Gossypium hirsutum LOC107891725 (RNA helicase)

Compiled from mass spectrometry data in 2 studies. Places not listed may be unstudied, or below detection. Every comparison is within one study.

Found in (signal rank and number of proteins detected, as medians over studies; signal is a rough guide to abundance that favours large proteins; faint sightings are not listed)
pollen; #390 of 810 (1 study)
anther; #1000 of 3100 (1 study)
pollen, binucleate microspore stage; #1600 of 4500 (1 study)
pollen, uninucleate microspore stage; #1900 of 4400 (1 study)
leaf; #1600 of 3000 (1 study)
pollen, tetrad stage; #2100 of 4400 (1 study)
mature pollen; #2200 of 4400 (1 study)